Pseudomonas aeruginosa osmC – Osmotically inducible protein OsmC

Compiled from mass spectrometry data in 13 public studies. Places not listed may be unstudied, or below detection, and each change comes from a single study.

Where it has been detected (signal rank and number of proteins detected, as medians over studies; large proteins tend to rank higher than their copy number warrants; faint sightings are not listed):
* cultured cells	no. 730 of 3100 (10 studies, middle half 570 to 1000)
* pellicle biofilm	no. 590 of 1800 (1 study)
* cultured cells (Pseudomonas aeruginosa with Pseudomonas phage phiKZ)	no. 1400 of 3000 (2 studies, 1000 to 1800)

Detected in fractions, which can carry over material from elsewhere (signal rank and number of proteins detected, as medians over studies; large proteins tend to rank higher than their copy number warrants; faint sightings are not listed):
* cultured cells, soluble fraction	no. 610 of 2200 (1 study)

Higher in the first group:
* Pseudomonas aeruginosa clinical isolate LESB58 grown in cation-adjusted Mueller-Hinton broth | hydrogen peroxide (2 h) vs untreated 2 h control | 2.9x (n=4)

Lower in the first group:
* Pseudomonas aeruginosa cultured in LB medium to early stationary phase | oxaborole-resistant mutant 5 vs wild type | 1.9x (n=4)
* Pseudomonas aeruginosa cultured in LB medium to early stationary phase | oxaborole-resistant mutant 7 vs wild type | 1.7x (n=4)
* Pseudomonas aeruginosa cultured in LB medium to early stationary phase | oxaborole-resistant mutant 10 vs wild type | 2.3x (n=4)
* Pseudomonas aeruginosa cultured in LB medium to early stationary phase | oxaborole-resistant mutant 11 vs wild type | 2.7x (n=4)
* Pseudomonas aeruginosa UCBPP-PA14 cells in MOPS minimal medium | nutrient-replete growth vs 48 h nitrogen starvation | 10x (n=4)

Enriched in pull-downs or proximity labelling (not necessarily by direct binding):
* probe-labelled, biotin-enriched proteins from Pseudomonas aeruginosa PAO1 cells | heme probe IW02 vs DMSO | 13x (n=4)
* probe-labelled, biotin-enriched proteins from Pseudomonas aeruginosa PAO1 cells | heme probe IW28 vs DMSO | 4.6x (n=4)